coxI (Cytochrome b) in Plasmodium falciparum

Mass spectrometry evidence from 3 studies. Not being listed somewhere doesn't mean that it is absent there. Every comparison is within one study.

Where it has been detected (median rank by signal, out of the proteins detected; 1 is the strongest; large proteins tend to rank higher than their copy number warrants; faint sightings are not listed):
  stage V gametocytes | rank 900 of 2300 (1 study)
  cultured cells | rank 1400 of 4100 (1 study)
  gametocytes | rank 3000 of 4300 (1 study)

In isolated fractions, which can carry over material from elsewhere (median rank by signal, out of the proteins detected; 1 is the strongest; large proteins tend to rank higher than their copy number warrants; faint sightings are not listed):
  gametocytes, 35-45% sucrose fraction | rank 49 of 1700 (1 study)
  gametocytes, 45-60% sucrose fraction | rank 92 of 1700 (1 study)
  gametocytes, 25-35% sucrose fraction | rank 250 of 1600 (1 study)

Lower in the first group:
  Plasmodium falciparum gametocytes in cultured human red blood cells; GD1 knockout vs wild type, day 3: 1.8× (n=5)
  Plasmodium falciparum gametocytes in cultured human red blood cells; GD1 knockout vs wild type, day 5: 1.8× (n=5)